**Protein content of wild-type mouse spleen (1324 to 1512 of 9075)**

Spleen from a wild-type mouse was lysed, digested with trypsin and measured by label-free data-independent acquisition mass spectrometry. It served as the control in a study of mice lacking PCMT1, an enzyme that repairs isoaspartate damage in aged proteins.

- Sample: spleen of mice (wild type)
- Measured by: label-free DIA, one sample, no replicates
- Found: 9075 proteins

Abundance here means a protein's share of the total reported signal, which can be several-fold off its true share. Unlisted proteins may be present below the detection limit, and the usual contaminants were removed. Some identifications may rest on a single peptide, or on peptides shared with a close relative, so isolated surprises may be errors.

Rnpep: 90 ppm; Chchd3: 90 ppm; Fbxl12: 90 ppm; Apoe: 90 ppm; Aurkb: 90 ppm; Pitpnb: 90 ppm; Alas2: 90 ppm; Gapvd1: 90 ppm; Crip2: 90 ppm; Sh3bgrl3: 90 ppm; Acsf2: 90 ppm; Ccdc42: 90 ppm; Cd9: 90 ppm; Gfm1: 90 ppm; Ddx18: 90 ppm; Sec23b: 89 ppm; Cisd1: 89 ppm; Ppp2r5a: 89 ppm; Slc31a1: 89 ppm.
Micos13: 89 ppm; Rrbp1: 89 ppm; Kpna6: 89 ppm; Btf3: 89 ppm; Gbp7: 89 ppm; Ammecr1: 89 ppm; Sugt1: 89 ppm; Sec61a2: 89 ppm; Dnajc9: 89 ppm; Cdc5l: 89 ppm; Cp: 89 ppm; Plbd1: 88 ppm; Tomm6: 88 ppm; Aimp1: 88 ppm; Ankrd13a: 88 ppm; Bin2: 88 ppm; Eif4a2: 88 ppm; Usp4: 88 ppm; Tomm40: 88 ppm.
Prpf38a: 88 ppm; Larp4b: 88 ppm; Rcc1: 88 ppm; Glrx: 88 ppm; Nup54: 88 ppm; Prpf6: 87 ppm; Ecpas: 87 ppm; Kank3: 87 ppm; Isyna1: 87 ppm; Txndc9: 87 ppm; Otub1: 87 ppm; Arsb: 87 ppm; Rrm2: 87 ppm; Mpc2: 87 ppm; Kgd4: 87 ppm; Tubb1: 86 ppm; Cers2: 86 ppm; Lancl2: 86 ppm; Rab3gap1: 86 ppm.
Knl1: 86 ppm; Ncbp1: 86 ppm; Adss2: 86 ppm; Scrn3: 86 ppm; Lonp1: 86 ppm; Trir: 86 ppm; Itpa: 86 ppm; Myh10: 86 ppm; Gls: 86 ppm; Nhlrc2: 86 ppm; Bcl2l13: 86 ppm; Rab2a: 86 ppm; S100a13: 86 ppm; Dync1i2: 86 ppm; Pip4k2a: 86 ppm; Ppat: 86 ppm; Ube2v2: 86 ppm; Rab8a: 86 ppm; Ndufa11: 86 ppm.
Carm1: 86 ppm; Sec61b: 85 ppm; Ube2s: 85 ppm; Stx7: 85 ppm; Suclg1: 85 ppm; Ogn: 85 ppm; Ptgr1: 85 ppm; Sec22b: 85 ppm; Psmd14: 85 ppm; Shc2: 85 ppm; Copz1: 85 ppm; Picalm: 85 ppm; Dhfr: 85 ppm; Qki: 85 ppm; Rpa3: 84 ppm; Mapk3: 84 ppm; Pfdn1: 84 ppm; Scarb2: 84 ppm; Gak: 84 ppm.
Zc3hav1: 84 ppm; Tra2b: 84 ppm; Frg1: 83 ppm; Wipf1: 83 ppm; Top2a: 83 ppm; Gid8: 83 ppm; Plgrkt: 83 ppm; Srp68: 83 ppm; Fem1b: 83 ppm; Pitpna: 83 ppm; Map4: 83 ppm; Ahcyl1: 83 ppm; Qars1: 83 ppm; Acsl1: 83 ppm; Sec31a: 83 ppm; Oxsr1: 83 ppm; Isg15: 83 ppm; Pfdn5: 83 ppm; Rab14: 83 ppm.
Ndufv2: 83 ppm; Scoc: 82 ppm; Septin11: 82 ppm; Hnrnpul1: 82 ppm; Got1: 82 ppm; Slc25a19: 82 ppm; Srp14: 82 ppm; Atg4b: 82 ppm; Lzic: 82 ppm; Prim2: 82 ppm; Epb42: 82 ppm; Znf207: 82 ppm; Clns1a: 82 ppm; Siglec1: 82 ppm; Necap2: 81 ppm; Gss: 81 ppm; Sh3glb1: 81 ppm; Clint1: 81 ppm; Vasp: 81 ppm.
Sec23ip: 81 ppm; Pepd: 81 ppm; Ostc: 81 ppm; Vwa5a: 81 ppm; Hspbp1: 81 ppm; Frmpd1: 81 ppm; Sord: 81 ppm; Rap1gds1: 81 ppm; Isg20: 80 ppm; Smap2: 80 ppm; Sf3b5: 80 ppm; Agpat3: 80 ppm; Atl2: 80 ppm; Tmem167a: 80 ppm; Ephb3: 80 ppm; Son: 80 ppm; Pura: 80 ppm; H2bc21: 79 ppm; Ap1g1: 79 ppm.
Ifi35: 79 ppm; Myo1c: 79 ppm; Grk2: 79 ppm; Thoc2: 79 ppm; Sin3a: 79 ppm; Apmap: 79 ppm; Ppic: 79 ppm; Coq4: 79 ppm; Wasf2: 79 ppm; Uck1: 79 ppm; Prcp: 79 ppm; Prpsap1: 79 ppm; Topbp1: 79 ppm; Tm9sf3: 79 ppm; Uqcc6: 78 ppm; Ermp1: 78 ppm; Dctn1: 78 ppm; Rad23a: 78 ppm; Dlat: 78 ppm.
Prxl2a: 78 ppm; Dhrs11: 78 ppm; Ppa1: 78 ppm; Snx6: 78 ppm; Pml: 78 ppm; Prkab1: 78 ppm; Pld3: 77 ppm; Ap1m1: 77 ppm; Anxa11: 77 ppm; Akap12: 77 ppm; Cars1: 77 ppm; Thop1: 77 ppm; Hexb: 77 ppm; Ppp4c: 77 ppm; Acaa1a: 77 ppm; Ppp1r2: 77 ppm; Nmt1: 77 ppm; Mtch2: 77 ppm.